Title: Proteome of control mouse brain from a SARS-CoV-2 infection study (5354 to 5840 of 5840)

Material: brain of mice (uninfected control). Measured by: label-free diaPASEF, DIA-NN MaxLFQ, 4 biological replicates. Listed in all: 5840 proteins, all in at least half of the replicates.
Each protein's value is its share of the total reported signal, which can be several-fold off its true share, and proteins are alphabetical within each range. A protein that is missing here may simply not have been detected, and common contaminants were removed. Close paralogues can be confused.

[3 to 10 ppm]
Symbol	Name
A1bg	Alpha-1B-glycoprotein
Aass	Alpha-aminoadipic semialdehyde synthase, mitochondrial
Abca5	Cholesterol transporter ABCA5
Abca7	ATP-binding cassette sub-family A member 7
Abca8b	ABC-type organic anion transporter ABCA8B
Actmap	Actin maturation protease
Acy3	N-acyl-aromatic-L-amino acid amidohydrolase (carboxylate-forming)
Adck5	Uncharacterized aarF domain-containing protein kinase 5
Adgrg1	Adhesion G-protein coupled receptor G1
Afap1	Actin filament-associated protein 1
Ahctf1	Protein ELYS
Ahi1	Jouberin
Akap1	A-kinase anchor protein 1, mitochondrial
Akap11	A kinase (PRKA) anchor protein 11
Aldh1a2	Retinal dehydrogenase 2
Anapc16	Anaphase-promoting complex subunit 16
Ankle2	Ankyrin repeat and LEM domain-containing protein 2
Ankrd17	Ankyrin repeat domain-containing protein 17
Anks1a	Ankyrin repeat and SAM domain-containing protein 1A
Ap1ar	AP1AR
Arhgef10l	Rho guanine nucleotide exchange factor 10-like protein
Armcx2	Armadillo repeat-containing X-linked protein 2
Arnt2	Aryl hydrocarbon receptor nuclear translocator 2
Arsg	Arylsulfatase G
Ascc2	Activating signal cointegrator 1 complex subunit 2
Atrnl1	Attractin-like protein 1
B4galnt1	Beta-1,4 N-acetylgalactosaminyltransferase 1
Bbs1	BBSome complex member BBS1
Bbs9	Protein PTHB1
Bcat2	Branched-chain-amino-acid aminotransferase, mitochondrial
Bicd2	Protein bicaudal D homolog 2
Bloc1s1	Biogenesis of lysosome-related organelles complex 1 subunit 1
Brat1	Integrator complex assembly factor BRAT1
Brinp3	BMP/retinoic acid-inducible neural-specific protein 3
C5	Complement C5
Cast	Calpastatin
Cblb	E3 ubiquitin-protein ligase CBL-B
Cbr2	Carbonyl reductase [NADPH] 2
Ccdc186	Coiled-coil domain-containing protein 186
Ccdc28a	Coiled-coil domain containing 28A
Ccp110	Centriolar coiled-coil protein of 110 kDa
Cd38	ADP-ribosyl cyclase/cyclic ADP-ribose hydrolase 1
Cdc34	Ubiquitin-conjugating enzyme E2 R1
Cdc73	Parafibromin
Cdk11b	Cyclin-dependent kinase 11B
Cdk7	Cyclin-dependent kinase 7
Cep41	Centrosomal protein of 41 kDa
Cep97	Centrosomal protein of 97 kDa
Cers1	Ceramide synthase 1
Cfap410	Cilia- and flagella-associated protein 410
Cfb	Complement factor B
Chmp5	Charged multivesicular body protein 5
Ciao3	Cytosolic iron-sulfur assembly component 3
Cnnm4	Metal transporter CNNM4
Cnot11	CCR4-NOT transcription complex subunit 11
Coa6	Cytochrome c oxidase assembly factor 6 homolog
Cog4	Conserved oligomeric Golgi complex subunit 4
Col6a2	Collagen alpha-2(VI) chain
Cpn2	Carboxypeptidase N subunit 2
Cpne3	Copine-3
Crbn	Protein cereblon
Crocc2	Ciliary rootlet coiled-coil protein 2
Cryzl2	Quinone oxidoreductase-like protein 2
Csf1r	Macrophage colony-stimulating factor 1 receptor
Ctbs	Di-N-acetylchitobiase
Cth	Cystathionine gamma-lyase
Ctsa	Lysosomal protective protein
Ctsf	Cathepsin F
Ctsl	Procathepsin L
Cttnbp2nl	CTTNBP2 N-terminal-like protein
Ctu1	Cytoplasmic tRNA 2-thiolation protein 1
Cwc22	Pre-mRNA-splicing factor CWC22 homolog
Cwf19l1	CWF19-like protein 1
Cyp20a1	Cytochrome P450 20A1
Dapk3	Death-associated protein kinase 3
Dcaf11	DDB1- and CUL4-associated factor 11
Dcaf5	DDB1- and CUL4-associated factor 5
Dcc	Netrin receptor DCC
Dcxr	L-xylulose reductase
Ddx18	ATP-dependent RNA helicase DDX18
Dennd4c	DENN domain-containing protein 4C
Dennd6a	Protein DENND6A
Dffa	DNA fragmentation factor subunit alpha
Dhx16	RNA helicase
Dido1	Death-inducer obliterator 1
Dimt1	Dimethyladenosine transferase
Dixdc1	Dixin
Dmac2	Distal membrane-arm assembly complex protein 2
Dnajb12	DnaJ homolog subfamily B member 12
Dnajc28	DnaJ homolog subfamily C member 28
Dnph1	5-hydroxymethyl-dUMP N-hydrolase
Dvl1	Segment polarity protein dishevelled homolog DVL-1
Dynlt3	Dynein light chain Tctex-type 3
Ebp	3-beta-hydroxysteroid-Delta(8),Delta(7)-isomerase
Efnb1	Ephrin-B1
Eif2a	Eukaryotic translation initiation factor 2A
Emc10	ER membrane protein complex subunit 10
Eml5	Echinoderm microtubule-associated protein-like 5
Endou	Uridylate-specific endoribonuclease
Ephx4	Epoxide hydrolase 4
Erbb4	Receptor tyrosine-protein kinase erbB-4
Ercc1	DNA excision repair protein ERCC-1
Ercc4	DNA repair endonuclease XPF
Erlin1	Erlin-1
F13a1	Coagulation factor XIII A chain
Fam135b	Protein FAM135B
Fam184a	Family with sequence similarity 184, member A
Fbln5	Fibulin-5
Fbxo4	F-box only protein 4
Fbxo44	F-box only protein 44
Fgd1	FYVE, RhoGEF and PH domain-containing protein 1
Fggy	FGGY carbohydrate kinase domain-containing protein
Fhl2	Four and a half LIM domains protein 2
Fmo1	Flavin-containing monooxygenase 1
Folr1	Folate receptor alpha
Foxred1	FAD-dependent oxidoreductase domain-containing protein 1
Frmpd4	FERM and PDZ domain-containing protein 4
Fv1	Friend virus susceptibility protein 1
Fyttd1	UAP56-interacting factor
Gab2	GRB2-associated-binding protein 2
Gabpa	GA-binding protein alpha chain
Galnt2	Polypeptide N-acetylgalactosaminyltransferase 2
Gas2	Growth arrest-specific protein 2
Gbp7	Guanylate-binding protein 7
Gdap2	Ganglioside-induced differentiation-associated protein 2
Gemin4	Gem (Nuclear organelle) associated protein 4
Ggact	Gamma-glutamylaminecyclotransferase
Git2	ARF GTPase-activating protein GIT2
Gm14151	Predicted gene 14147
Golga5	Golgin subfamily A member 5
Golph3	Golgi phosphoprotein 3
Gprin3	G protein-regulated inducer of neurite outgrowth 3
Gpsm2	G-protein-signaling modulator 2
Gpx7	Glutathione peroxidase 7
Grin3a	Glutamate receptor ionotropic, NMDA 3A
Grwd1	Glutamate-rich WD repeat-containing protein 1
Gstm6	Glutathione S-transferase Mu 6
Gtdc1	tRNA-queuosine alpha-mannosyltransferase
Gtf3c3	General transcription factor IIIC, polypeptide 3
Gtf3c5	General transcription factor 3C polypeptide 5
H2ac20/Hist2h2aa1	Histone H2A type 2-C
H2ac4/H2ac6/H2ac7/…	Histone H2A type 1-B
Hcls1	Hematopoietic lineage cell-specific protein
Herc3	Hect domain and RLD 3
Hgh1	Protein HGH1 homolog
Hm13	Signal peptide peptidase
Hpf1	Histone PARylation factor 1
Hspa14	Heat shock 70 kDa protein 14
Ift20	Intraflagellar transport protein 20 homolog
Ift81	Intraflagellar transport protein 81 homolog
Ighg2b	Immunoglobulin heavy constant gamma 2B
Igtp	Immunity-related GTPase family M protein 3
Ilvbl	2-hydroxyacyl-CoA lyase 2
Inhca	Inhibitor of carbonic anhydrase
Inip	SOSS complex subunit C
Inpp5k	Inositol polyphosphate 5-phosphatase K
Ints1	Integrator complex subunit 1
Ints14	Integrator complex subunit 14
Ints4	Integrator complex subunit 4
Ints5	Integrator complex subunit 5
Isoc2b	Isochorismatase domain-containing protein 2B
Itgam	Integrin alpha-M
Itpr2	Inositol 1,4,5-trisphosphate-gated calcium channel ITPR2
Jakmip1	Janus kinase and microtubule-interacting protein 1
Kank4	KN motif and ankyrin repeat domain-containing protein 4
Kbtbd3	Kelch repeat and BTB domain-containing protein 3
Kcnc4	Voltage-gated potassium channel KCNC4
Kcnmb4	Calcium-activated potassium channel subunit beta-4
Kdm1a	Lysine-specific histone demethylase 1A
Keap1	Kelch-like ECH-associated protein 1
Khnyn	Protein KHNYN
Klhl29	Kelch-like protein 29
Klhl3	Kelch-like protein 3
Kpna2	Importin subunit alpha-1
Las1l	Ribosomal biogenesis protein LAS1L
Lemd2	LEM domain-containing protein 2
Lgals3	Galectin-3
Lgals3bp	Galectin-3-binding protein
Lhfpl4	LHFPL tetraspan subfamily member 4 protein
Lhpp	Phospholysine phosphohistidine inorganic pyrophosphate phosphatase
Lias	Lipoyl synthase, mitochondrial
Lig3	DNA ligase 3
Lima1	LIM domain and actin-binding protein 1
Lingo3	Leucine-rich repeat and immunoglobulin-like domain-containing nogo receptor-interacting protein 3
Lrch2	Leucine-rich repeat and calponin homology domain-containing protein 2
Lrrc10b	Leucine rich repeat containing 10B
Lrrc24	Leucine-rich repeat-containing protein 24
Lss	Lanosterol synthase
Lum	Lumican
Lyrm9	LYR motif-containing protein 9
Lysmd2	LysM and putative peptidoglycan-binding domain-containing protein 2
Man1b1	Endoplasmic reticulum mannosyl-oligosaccharide 1,2-alpha-mannosidase
Man2a2	Alpha-mannosidase 2x
Man2b2	Epididymis-specific alpha-mannosidase
Map4k2	Mitogen-activated protein kinase kinase kinase kinase 2
Mapda	N6-Methyl-AMP deaminase
Mapk8ip2	C-Jun-amino-terminal kinase-interacting protein 2
Mdn1	Midasin
Med11	Mediator of RNA polymerase II transcription subunit 11
Med23	Mediator of RNA polymerase II transcription subunit 23
Med24	Mediator of RNA polymerase II transcription subunit 24
Mef2c	Myocyte-specific enhancer factor 2C
Megf8	Multiple epidermal growth factor-like domains protein 8
Meis2	Homeobox protein Meis2
Men1	Menin
Mettl1	tRNA (guanine-N(7)-)-methyltransferase
Mettl9	Protein-L-histidine N-pros-methyltransferase
Mfsd6	Major facilitator superfamily domain-containing protein 6
Mgrn1	E3 ubiquitin-protein ligase MGRN1
Mib1	E3 ubiquitin-protein ligase MIB1
Mindy2	Ubiquitin carboxyl-terminal hydrolase MINDY-2
Mipep	Mitochondrial intermediate peptidase
Mon1a	Vacuolar fusion protein MON1 homolog A
Mpp7	MAGUK p55 subfamily member 7
Mrps18b	Small ribosomal subunit protein mS40
Msi1	RNA-binding protein Musashi homolog 1
Mtmr14	Phosphatidylinositol-3,5-bisphosphate 3-phosphatase MTMR14
Myrip	Rab effector MyRIP
Naglu	Alpha-N-acetylglucosaminidase
Nasp	Nuclear autoantigenic sperm protein
Ndor1	NADPH-dependent diflavin oxidoreductase 1
Nf2	Merlin
Nhp2	H/ACA ribonucleoprotein complex subunit 2
Nhsl3	NHS-like protein 3
Nipbl	Nipped-B-like protein
Nkrf	NF-kappa-B-repressing factor
Nol6	Nucleolar protein 6
Npc1	NPC intracellular cholesterol transporter 1
Npr2	Atrial natriuretic peptide receptor 2
Nprl3	GATOR1 complex protein NPRL3
Nr2f1	COUP transcription factor 1
Nrip2	Nuclear receptor-interacting protein 2
Nsg2	Neuronal vesicle trafficking-associated protein 2
Nudt17	m7GpppN-mRNA hydrolase NUDT17
Nup35	Nucleoporin NUP35
Ogfod2	2-oxoglutarate and iron-dependent oxygenase domain-containing protein 2
Osbpl11	Oxysterol-binding protein-related protein 11
Osbpl7	Oxysterol-binding protein
Osgep	tRNA N6-adenosine threonylcarbamoyltransferase
Otub2	Ubiquitin thioesterase OTUB2
Otud7b	OTU domain-containing protein 7B
P4htm	Transmembrane prolyl 4-hydroxylase
Panx1	Pannexin-1
Panx2	Pannexin-2
Papss2	Bifunctional 3'-phosphoadenosine 5'-phosphosulfate synthase 2
Parl	Presenilin-associated rhomboid-like protein, mitochondrial
Pars2	Probable proline--tRNA ligase, mitochondrial
Parvb	Beta-parvin
Paxbp1	PAX3- and PAX7-binding protein 1
Pcid2	PCI domain-containing protein 2
Pcyt1b	Choline-phosphate cytidylyltransferase B
Pdcd11	Protein RRP5 homolog
Pdp2	[Pyruvate dehydrogenase [acetyl-transferring]]-phosphatase 2, mitochondrial
Pex1	Peroxisomal ATPase PEX1
Pex6	Peroxisomal ATPase PEX6
Pgap4	GPI-N-acetylgalactosamine transferase PGAP4
Pgghg	Protein-glucosylgalactosylhydroxylysine glucosidase
Phf3	PHD finger protein 3
Phka2	Phosphorylase b kinase regulatory subunit alpha, liver isoform
Phlpp1	PH domain leucine-rich repeat-containing protein phosphatase 1
Phyh	Phytanoyl-CoA dioxygenase, peroxisomal
Pipox	Peroxisomal sarcosine oxidase
Pja2	E3 ubiquitin-protein ligase Praja-2
Pknox2	Homeobox protein PKNOX2
Pla2g6	85/88 kDa calcium-independent phospholipase A2
Pld1	Phospholipase D1
Plekha1	Pleckstrin homology domain-containing family A member 1
Plekha7	Pleckstrin homology domain-containing family A member 7
Pnpla7	Patatin-like phospholipase domain-containing protein 7
Poglut3	Protein O-glucosyltransferase 3
Polr2e	DNA-directed RNA polymerases I, II, and III subunit RPABC1
Polr2m	DNA-directed RNA polymerase II subunit GRINL1A
Pomp	Proteasome maturation protein
Pop1	Processing of 1, ribonuclease P/MRP family, (S. cerevisiae)
Ppfibp2	Liprin-beta-2
Ppil2	RING-type E3 ubiquitin-protein ligase PPIL2
Ppp1r10	Serine/threonine-protein phosphatase 1 regulatory subunit 10
Prcc	Papillary Renal Cell carcinoma (Translocation-associated)
Prkd1	Serine/threonine-protein kinase D1
Prpf31	U4/U6 small nuclear ribonucleoprotein Prp31
Psme4	Proteasome activator complex subunit 4
Ptdss2	Phosphatidylserine synthase 2
Ptgis	Prostacyclin synthase
Ptk7	Inactive tyrosine-protein kinase 7
Ptprm	Receptor-type tyrosine-protein phosphatase mu
Ptrh1	Probable peptidyl-tRNA hydrolase
Pum3	Pumilio homolog 3
Q8BP99	UPF0500 protein C1orf216 homolog
Q9D7E4	UPF0449 protein C19orf25 homolog
Qsox1	Sulfhydryl oxidase 1
Qtrt2	Queuine tRNA-ribosyltransferase accessory subunit 2
Rab27a	Ras-related protein Rab-27A
Rab3ip	Rab-3A-interacting protein
Rabep2	Rab GTPase-binding effector protein 2
Raf1	RAF proto-oncogene serine/threonine-protein kinase
Rapgef3	Rap guanine nucleotide exchange factor 3
Rassf2	Ras association domain-containing protein 2
Rbm22	Pre-mRNA-splicing factor RBM22
Rbm6	RNA binding motif protein 6
Rcor1	REST corepressor 1
Rdh13	Retinol dehydrogenase 13
Rigi	Antiviral innate immune response receptor RIG-I
Rpa3	Replication protein A 14 kDa subunit
Rps6ka2	Ribosomal protein S6 kinase alpha-2
Rrp1	Ribosomal RNA processing protein 1 homolog A
Rufy1	RUN and FYVE domain-containing protein 1
Rusc2	AP-4 complex accessory subunit RUSC2
Samd4b	Protein Smaug homolog 2
Scaf4	SR-related and CTD-associated factor 4
Scaf8	SR-related and CTD-associated factor 8
Scap	Sterol regulatory element-binding protein cleavage-activating protein
Scyl3	Protein-associating with the carboxyl-terminal domain of ezrin
Sdf4	45 kDa calcium-binding protein
Sema4b	Semaphorin-4B
Sez6	Seizure protein 6
Sgf29	SAGA-associated factor 29
Sgpl1	Sphingosine-1-phosphate lyase 1
Sh2d3c	SH2 domain-containing protein 3C
Shc2	SHC-transforming protein 2
Sike1	Suppressor of IKBKE 1
Sin3b	Paired amphipathic helix protein Sin3b
Slc18a3	Vesicular acetylcholine transporter
Slc25a14	Brain mitochondrial carrier protein 1
Slc25a17	Peroxisomal membrane protein PMP34
Slc25a32	Solute carrier family 25 member 32
Slc25a40	Mitochondrial glutathione transporter SLC25A40
Slc7a1	High affinity cationic amino acid transporter 1
Slco1c1	Solute carrier organic anion transporter family member 1C1
Slitrk2	SLIT and NTRK-like protein 2
Slitrk4	SLIT and NTRK-like protein 4
Smpdl3a	Cyclic GMP-AMP phosphodiesterase SMPDL3A
Smpdl3b	Acid sphingomyelinase-like phosphodiesterase 3b
Snx14	Sorting nexin-14
Snx25	Sorting nexin-25
Snx33	Sorting nexin-33
Sod3	Extracellular superoxide dismutase [Cu-Zn]
Spag1	Sperm-associated antigen 1
Spast	Spastin
Spns1	Protein spinster homolog 1
Ss18l1	Calcium-responsive transactivator
Ssbp2/Ssbp3	Single-stranded DNA-binding protein 2
Ssh2	Protein phosphatase Slingshot homolog 2
Stag1	Cohesin subunit SA-1
Stag2	Cohesin subunit SA-2
Stat6	Signal transducer and transcription activator 6
Stau2	Double-stranded RNA-binding protein Staufen homolog 2
Stk4	Serine/threonine-protein kinase 4
Stradb	STE20-related kinase adapter protein beta
Strip2	Striatin-interacting proteins 2
Sult1a1	Sulfotransferase 1A1
Sun2	SUN domain-containing protein 2
Tacc2	Transforming acidic coiled-coil-containing protein 2
Tbc1d20	TBC1 domain family member 20
Tcf20	Transcription factor 20
Tcf4	Transcription factor 4
Telo2	Telomere length regulation protein TEL2 homolog
Tenm1	Teneurin-1
Terf2ip	Telomeric repeat-binding factor 2-interacting protein 1
Tex10	Testis-expressed protein 10
Tex264	Testis-expressed protein 264 homolog
Thoc5	THO complex subunit 5 homolog
Thra	Thyroid hormone receptor alpha
Thumpd3	tRNA (guanine(6)-N(2))-methyltransferase THUMP3
Tmcc1	Transmembrane and coiled-coil domains protein 1
Tmcc2	Transmembrane and coiled-coil domains protein 2
Tmem106b	Transmembrane protein 106B
Tmem132e	Transmembrane protein 132E
Tmem135	Transmembrane protein 135
Tmem169	Transmembrane protein 169
Tmem181a	Transmembrane protein 181A
Tmem214	Transmembrane protein 214
Tmem38a	Trimeric intracellular cation channel type A
Tmem38b	Trimeric intracellular cation channel type B
Tmem62	Transmembrane protein 62
Tmem68	DGAT1/2-independent enzyme synthesizing storage lipids
Tnfaip8	Tumor necrosis factor alpha-induced protein 8
Tnip1	TNFAIP3-interacting protein 1
Tnrc6b	Trinucleotide repeat-containing gene 6B protein
Toe1	Target of EGR1 protein 1
Tomm6	Mitochondrial import receptor subunit TOM6 homolog
Tor1a	Torsin-1A
Tor1b	Torsin-1B
Trak2	Trafficking protein, kinesin binding 2
Trim65	E3 ubiquitin-protein ligase TRIM65
Trip11	Thyroid hormone receptor interactor 11
Trmt2a	tRNA (uracil-5-)-methyltransferase homolog A
Trmt6	tRNA (adenine(58)-N(1))-methyltransferase non-catalytic subunit TRM6
Trmu	Mitochondrial tRNA-specific 2-thiouridylase 1
Trpc4	Short transient receptor potential channel 4
Tsc22d2	TSC22 domain family protein 2
Tsc22d4	TSC22 domain family protein 4
Ttc33	Tetratricopeptide repeat protein 33
Tti1	TELO2-interacting protein 1 homolog
Tyw5	tRNA wybutosine-synthesizing protein 5
Ube2g1	Ubiquitin-conjugating enzyme E2 G1
Ubr5	E3 ubiquitin-protein ligase UBR5
Ugdh	UDP-glucose 6-dehydrogenase
Ulk1	Serine/threonine-protein kinase ULK1
Ulk3	Serine/threonine-protein kinase ULK3
Unc45a	Protein unc-45 homolog A
Upf3b	UPF3 regulator of nonsense transcripts homolog B (yeast)
Uqcc5	Ubiquinol-cytochrome c reductase complex assembly factor 5
Urb1	Nucleolar pre-ribosomal-associated protein 1
Usf2	Upstream stimulatory factor 2
Usp12	Ubiquitin carboxyl-terminal hydrolase 12
Usp34	Ubiquitin carboxyl-terminal hydrolase 34
Usp6nl	USP6 N-terminal-like protein
Uxs1	UDP-glucuronic acid decarboxylase 1
Vamp8	Vesicle-associated membrane protein 8
Vps26c	Vacuolar protein sorting-associated protein 26C
Vrk1	Serine/threonine-protein kinase VRK1
Wdr12	Ribosome biogenesis protein WDR12
Wdr17	WD repeat domain 17
Wdr73	Integrator complex assembly factor WDR73
Xkr7	XK-related protein 7
Xpr1	Solute carrier family 53 member 1
Xylb	Xylulose kinase
Zbtb20	Zinc finger and BTB domain-containing protein 20
Zc3h14	Zinc finger CCCH domain-containing protein 14
Zcchc8	Zinc finger CCHC domain-containing protein 8
Zfyve9	Zinc finger FYVE domain-containing protein
Zmat4	Zinc finger matrin-type protein 4
Zmynd11	Zinc finger MYND domain-containing protein 11
Znf428	Zinc finger protein 428
Znf532	Zinc finger protein 532

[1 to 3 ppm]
Gene	Name
Alg11	GDP-Man:Man(3)GlcNAc(2)-PP-Dol alpha-1,2-mannosyltransferase
Anapc7	Anaphase-promoting complex subunit 7
Ap4b1	AP-4 complex subunit beta-1
Arap1	Arf-GAP with Rho-GAP domain, ANK repeat and PH domain-containing protein 1
Arhgap17	Rho GTPase-activating protein 17
Brd2	Bromodomain-containing protein 2
Ccdc149	Coiled-coil domain containing 149
Cd14	Monocyte differentiation antigen CD14
Cdh5	Cadherin-5
Cdk12	Cyclin-dependent kinase 12
Cep68	Centrosomal protein of 68 kDa
Cobll1	Cordon-bleu protein-like 1
Csf1	Macrophage colony-stimulating factor 1
Ctnna3	Catenin alpha-3
Dusp12	Dual specificity protein phosphatase 12
Ep300/Crebbp	Histone acetyltransferase p300
Exosc2	Exosome complex component RRP4
Extl1	Exostosin-like 1
Gbp2	Guanylate-binding protein 2
Glipr2	Golgi-associated plant pathogenesis-related protein 1
H1-1	Histone H1.1
Heatr1	HEAT repeat-containing protein 1
Hpgds	Hematopoietic prostaglandin D synthase
Hrg	Histidine-rich glycoprotein
Islr	Immunoglobulin superfamily containing leucine-rich repeat protein
Itih1	Inter-alpha-trypsin inhibitor heavy chain H1
Kptn	KICSTOR complex protein kaptin
Lrrc49	Leucine-rich repeat-containing protein 49
Lyar	Cell growth-regulating nucleolar protein
Map3k4	Mitogen-activated protein kinase kinase kinase 4
Mup18/Mup17/Mup6/…	Major urinary protein 18
Nos3	Nitric oxide synthase 3
Obp1b	Odorant-binding protein 1b
Pdcl	Phosducin-like protein
Pon1	Serum paraoxonase/arylesterase 1
Ppm1k	Protein phosphatase Mn(2+)-dependent 1K
Rapgef5	Rap guanine nucleotide exchange factor 5
Rbm27	RNA-binding protein 27
Rdh12	Retinol dehydrogenase 12
Retsat	All-trans-retinol 13,14-reductase
Rspry1	RING finger and SPRY domain-containing protein 1
Shpk	Sedoheptulokinase
Slc20a2	Sodium-dependent phosphate transporter 2
Slc26a6	Solute carrier family 26 member 6
Tmem59	Transmembrane protein 59
Tmsb10	Thymosin beta-10
Tspan15	Tetraspanin-15
Ttll7	Tubulin polyglutamylase TTLL7
Ubxn2a	UBX domain-containing protein 2A
Unc79	Protein unc-79 homolog
Usp20	Ubiquitin carboxyl-terminal hydrolase 20
Usp45	Ubiquitin carboxyl-terminal hydrolase 45
Wdfy1	WD repeat and FYVE domain-containing protein 1
Znf281	Zinc finger protein 281
Znf385a	Zinc finger protein 385A

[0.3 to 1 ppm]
Gene	Protein
Casp7	Caspase-7
Eml6	Echinoderm microtubule-associated protein-like 6
Ggt5	Glutathione hydrolase 5 proenzyme
Kdm5a	Lysine-specific demethylase 5A
Kdm5c	Lysine-specific demethylase 5C
Nelfcd	Negative elongation factor D
R3hcc1l	Coiled-coil domain-containing protein R3HCC1L